## Aspartyl-tRNA synthetase (DARS), Sus scrofa [A0A286ZYS2]

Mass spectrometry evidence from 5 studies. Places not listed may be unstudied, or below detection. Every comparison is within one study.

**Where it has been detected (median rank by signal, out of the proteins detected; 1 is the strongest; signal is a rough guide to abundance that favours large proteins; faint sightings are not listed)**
- peripheral blood mononuclear cells; no. 220 of 2800 (1 study)
- left atrium; no. 470 of 5200 (1 study)
- granulosa cells; no. 490 of 4300 (1 study)
- right atrium; no. 570 of 5200 (1 study)
- left ventricle; no. 590 of 5000 (1 study)
- right ventricle; no. 630 of 5000 (1 study)
- proximal colon; no. 550 of 3500 (1 study)
- cecum; no. 670 of 3500 (1 study)
- jejunum; no. 900 of 3500 (1 study)
- duodenum; no. 1100 of 3500 (1 study)
- ileum; no. 1300 of 3300 (1 study)
- distal colon; no. 1300 of 3200 (1 study)
- stomach pylorus; no. 1800 of 3000 (1 study)

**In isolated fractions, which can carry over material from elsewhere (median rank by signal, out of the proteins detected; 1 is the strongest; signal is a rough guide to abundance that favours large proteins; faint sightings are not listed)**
- seminal plasma, extracellular vesicles; no. 520 of 1800 (1 study)